**aas, Bifunctional protein Aas in Escherichia coli**

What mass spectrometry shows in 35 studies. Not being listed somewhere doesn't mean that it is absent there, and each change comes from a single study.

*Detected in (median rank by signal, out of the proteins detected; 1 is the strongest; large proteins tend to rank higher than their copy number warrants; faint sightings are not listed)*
- cultured cells (Escherichia coli with Escherichia virus T7) [no. 790 of 2700 (1 study)]
- cultured cells [no. 1100 of 2100 (24 studies, middle half 800 to 1300)]
- cultured cells (Escherichia coli with Escherichia phage hildybeyeler) [no. 1200 of 2400 (1 study)]
- biofilm [no. 1500 of 2400 (1 study)]

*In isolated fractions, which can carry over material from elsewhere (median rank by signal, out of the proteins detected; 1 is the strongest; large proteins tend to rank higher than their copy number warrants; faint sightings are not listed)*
- cultured cells, membrane vesicles, gradient fraction 5 [no. 54 of 2000 (1 study)]
- cultured cells, membrane vesicles, gradient fraction 4 [no. 54 of 2000 (1 study)]
- cultured cells, membrane vesicles, gradient fraction 3 [no. 66 of 1600 (1 study)]
- cultured cells, membrane vesicles, gradient fraction 6 [no. 87 of 2000 (1 study)]
- cultured cells, membrane vesicles, gradient fraction 7 [no. 160 of 2000 (1 study)]
- cultured cells, membrane vesicles, gradient fraction 11 [no. 170 of 1900 (1 study)]
- cultured cells, Tris/Triton X-100-soluble fraction [no. 150 of 820 (1 study)]
- cultured cells, membranes [no. 220 of 1600 (2 studies, 110 to 340)]
- cultured cells, membrane vesicles, gradient fraction 8 [no. 300 of 2000 (1 study)]

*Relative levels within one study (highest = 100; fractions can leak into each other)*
- fractions of cultured cells: membrane vesicles, gradient fraction 4 100, membrane vesicles, gradient fraction 5 80, membrane vesicles, gradient fraction 3 79, membrane vesicles, gradient fraction 6 55, down to membrane vesicles 23
- fractions of cultured cells: Tris/Triton X-100-soluble fraction 100, Tris/SDS-soluble fraction 70

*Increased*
- Escherichia coli W3110 Δrha cells carrying a rhamnose-inducible expression vector, grown in LB | periplasmic hGH production (DsbA signal peptide) vs empty vector | quantified only in DsbA-hGH (n=3)
- Escherichia coli W3110 Δrha cells carrying a rhamnose-inducible expression vector, grown in LB | periplasmic hGH production (Hbp signal peptide) vs empty vector | quantified only in Hbp-hGH (n=3)
- Escherichia coli W3110 Δrha cells carrying a rhamnose-inducible expression vector, grown in LB | periplasmic hGH production (OmpA signal peptide) vs empty vector | quantified only in OmpA-hGH (n=3)
- Escherichia coli W3110 Δrha cells carrying a rhamnose-inducible expression vector, grown in LB | periplasmic hGH production (PhoA signal peptide) vs empty vector | quantified only in PhoA-hGH (n=3)
- Escherichia coli K-12 cells growing in LB | 90 min outgrowth vs stationary phase (0 min) | 7.8x (n=2)
- human SNU-C5 colorectal cancer cells | EPEC-1 infection (2 h) vs uninfected | 9.2x (n=2)
- human SNU-C5 colorectal cancer cells | EPEC-2 infection (2 h) vs uninfected | 7.3x (n=2)
- human SNU-C5 colorectal cancer cells | EPEC-1 TirAA infection (2 h) vs uninfected | 11x (n=2)

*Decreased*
- Escherichia coli K-12 cells | editing-deficient IleRS vs wild-type IleRS, both with clpB deletion and valine added | 1.7x (n=4)
- Escherichia coli K-12 cells | editing-deficient IleRS vs wild-type IleRS, both with clpB deletion and norvaline added | 3.1x (n=4)
- Escherichia coli K-12 cells | valine added vs no addition, editing-deficient IleRS with clpB deletion | 1.7x (n=4)
- Escherichia coli K-12 cells | norvaline added vs no addition, editing-deficient IleRS with clpB deletion | 3.3x (n=4); this study has 2 more such comparisons
- soluble fraction of E. coli delta metC cells grown in minimal medium to stationary phase | Resc4 expression vs natural metC expression | 1.5x (n=3)

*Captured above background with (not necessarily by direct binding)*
- probe-labelled proteins enriched from live Escherichia coli K12 ΔpdxJ cells | PL5 probe enrichment vs DMSO | quantified only in PL5 (n=3)
- probe-labelled proteins enriched from live Escherichia coli K12 ΔpdxJ cells | PL6 probe enrichment vs DMSO | quantified only in PL6 (n=3)
- probe-labelled proteins enriched from live Escherichia coli K12 ΔpdxJ cells | PL8 probe enrichment vs DMSO | quantified only in PL8 (n=3)

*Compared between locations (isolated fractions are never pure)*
- Escherichia coli K-12 MG1655 cells grown in LB to early stationary phase | Tris/Triton X-100-soluble fraction vs Tris-soluble fraction | quantified only in Triton-soluble (n=3)
- Escherichia coli K-12 MG1655 cells grown in LB to early stationary phase | Tris/SDS-soluble fraction vs Tris-soluble fraction | quantified only in SDS-soluble (n=3)